# Caenorhabditis elegans DUF38 domain-containing protein (CELE_F10A3.17)

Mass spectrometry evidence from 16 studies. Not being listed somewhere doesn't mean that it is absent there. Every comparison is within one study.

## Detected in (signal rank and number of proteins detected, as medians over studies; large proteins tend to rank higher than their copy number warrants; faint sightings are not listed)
  whole body [#1900 of 5100 (5 studies, 540 to 2800)]
  dauer larva [#1600 of 3100 (1 study)]
  larva [#1700 of 3300 (1 study)]
  whole animal [#2300 of 5000 (3 studies, 2100 to 3600)]
  whole organism [#2200 of 4400 (2 studies, 2200 to 2300)]
  young adult [#2600 of 4900 (1 study)]

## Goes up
  whole L1 larvae of Caenorhabditis elegans (wild type N2) | UV-B (60 mJ/cm2, 6 h) vs mock treatment | 2.1× (n=5)
  whole L1 larvae of Caenorhabditis elegans lin-52(n771) mutants | UV-B (60 mJ/cm2, 6 h) vs mock treatment | 2.4× (n=5)
  insoluble protein aggregates from Caenorhabditis elegans | day 6 vs day 0, wild type | 2.7× (n=3)
  young adult Caenorhabditis elegans worms | vhl-1(ok161) mutant vs wild type | 1.6× (n=3)

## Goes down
  single whole adult Caenorhabditis elegans worms | adult day 10 vs adult day 5 | 2× (n=10)
  whole adult Caenorhabditis elegans worms fed E. coli HT115 | ncl-1 RNAi vs control RNAi at adult day 2 | 1.5× (n=5)
  whole adult Caenorhabditis elegans worms fed E. coli HT115 | ncl-1 RNAi vs control RNAi at adult day 6 | 1.6× (n=5)
  whole 4-day-old adult Caenorhabditis elegans EG1285 unc-47p::GFP GABAergic reporter worms | 200 µg/mL silica nanoparticles vs water mock control | 1.6× (n=6)